Title: Lipid species in human non-small cell lung cancer cell lines

Non-small cell lung cancer cell lines from the Cancer Cell Line Encyclopedia were cultured untreated. Lipids were extracted with isopropanol and measured on a targeted positive-mode reversed-phase LC-MS panel.

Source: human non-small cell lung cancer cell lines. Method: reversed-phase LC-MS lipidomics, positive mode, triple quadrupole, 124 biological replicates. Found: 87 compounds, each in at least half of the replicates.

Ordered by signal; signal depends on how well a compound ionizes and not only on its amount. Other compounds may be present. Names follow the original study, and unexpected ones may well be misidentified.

PC 34:1
PC 32:1
PC 36:2
PC 34:2
SM 34:1;O2
PC 36:1
SM 40:1;O2
PC 32:0
SM with a 24:1 acyl chain
PC 36:3
PC 36:4
PC 38:4
PC 38:5
SM with a 22:1 acyl chain  found in 89 of 124
SM 34:2;O2
PC 38:2
PC 38:6
PC 32:2
TG 52:2
LPC 16:0
CE 18:1  found in 123 of 124
LPC 18:0  found in 123 of 124
TG 54:3  found in 123 of 124
SM with a 24:0 acyl chain  found in 108 of 124
SM with a 14:0 acyl chain
TG 50:1
TG 52:1  found in 121 of 124
TG 54:2  found in 121 of 124
TG 52:3
CE 20:4  found in 123 of 124
TG 50:2  found in 121 of 124
LPC 20:4  found in 121 of 124
CE 18:2  found in 122 of 124
LPC 18:1
PC 34:3  found in 115 of 124
TG 54:4  found in 123 of 124
CE 22:6  found in 118 of 124
TG 56:6  found in 109 of 124
TG 48:1  found in 123 of 124
TG 56:3  found in 120 of 124
TG 54:6  found in 121 of 124
LPC 20:3  found in 69 of 124
PC 34:4  found in 114 of 124
TG 54:5  found in 117 of 124
TG 56:5  found in 114 of 124
SM with a 18:1 acyl chain
TG 50:3  found in 121 of 124
TG 48:2  found in 123 of 124
SM with a 18:0 acyl chain  found in 115 of 124
TG 56:7  found in 108 of 124
CE 16:1  found in 122 of 124
PC 40:6  found in 106 of 124
TG 52:4  found in 118 of 124
TG 56:4  found in 116 of 124
DG 34:1  found in 123 of 124
DG 34:2
LPE 18:0  found in 120 of 124
TG 54:1  found in 112 of 124
TG 56:8  found in 73 of 124
TG 58:7  found in 115 of 124
CE 16:0  found in 122 of 124
LPE 22:6  found in 122 of 124
TG 54:7  found in 99 of 124
DG 36:1  found in 123 of 124
TG 48:0  found in 119 of 124
TG 46:1  found in 113 of 124
CE 20:5  found in 122 of 124
TG 50:0  found in 110 of 124
TG 58:6  found in 113 of 124
TG 52:5  found in 100 of 124
CE 20:3  found in 123 of 124
TG 56:2  found in 114 of 124
TG 46:0  found in 95 of 124
TG 58:8  found in 109 of 124
TG 46:2  found in 89 of 124
DG 36:2  found in 119 of 124
LPC 22:6  found in 115 of 124
LPE 18:1  found in 117 of 124
CE 18:3  found in 119 of 124
CE 18:0  found in 116 of 124
TG 48:3  found in 102 of 124
SM with a 18:2 acyl chain  found in 84 of 124
LPC 16:1  found in 108 of 124
LPE 16:0  found in 107 of 124
LPC 14:0  found in 90 of 124
LPC 18:2  found in 92 of 124
CE 14:0  found in 75 of 124

The profile is dominated by phosphatidylcholines with 32 to 36 carbons and one or two double bonds, plus the sphingomyelins SM 34:1;O2 and SM 40:1;O2. Lysophosphatidylcholines LPC 16:0 and LPC 18:0 rank close to the most intense triacylglycerols.